## rcvrn2 Recoverin in Danio rerio

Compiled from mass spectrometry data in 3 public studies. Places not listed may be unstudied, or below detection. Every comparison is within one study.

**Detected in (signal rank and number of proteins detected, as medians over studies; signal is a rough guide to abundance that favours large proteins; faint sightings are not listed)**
- eye  rank 180 of 1700 (2 studies, 130 to 220)

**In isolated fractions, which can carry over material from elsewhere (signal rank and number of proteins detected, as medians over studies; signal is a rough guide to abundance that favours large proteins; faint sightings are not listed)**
- retina photoreceptors, outer segments  rank 91 of 1000 (1 study)

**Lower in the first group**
- whole eyes of adult zebrafish | bbs1 knockout vs wild type | 3.1× (n=4)

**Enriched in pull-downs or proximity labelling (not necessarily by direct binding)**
- BONCAT (DBCO-agarose click) pull-downs from whole zebrafish larvae | AHA-labeled (4 mM, 48 h) vs unlabeled control | 4.5× (n=3)